# Mus musculus Kcnn3, Small conductance calcium-activated potassium channel protein 3

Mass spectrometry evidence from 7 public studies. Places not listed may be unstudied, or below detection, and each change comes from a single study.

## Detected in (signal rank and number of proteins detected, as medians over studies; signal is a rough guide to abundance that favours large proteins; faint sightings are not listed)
• liver-recruited macrophages | #2100 of 4600 (1 study)
• brain | #3800 of 8900 (2 studies, 1700 to 6000)
• striatum | #4100 of 7800 (3 studies, 3500 to 4400)

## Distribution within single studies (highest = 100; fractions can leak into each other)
• striatum 100, septum 85, olfactory bulb 83, tectum 62, down to hippocampus 49

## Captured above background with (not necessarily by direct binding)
• PSD95 intrabody-TurboID vs control TurboID, AppNL-G-F mice, 1 month, in biotinylated proteins captured from hippocampal CA1 pyramidal neurons of mice: quantified only in APP 1m PSD95 (n=4)
• PSD95-TurboID in stratum oriens vs control TurboID, in biotinylated proteins captured from hippocampal CA1 of mice: quantified only in Stratum oriens (n=4)
• PSD95-TurboID in stratum radiatum vs control TurboID, in biotinylated proteins captured from hippocampal CA1 of mice: quantified only in Stratum radiatum (n=4)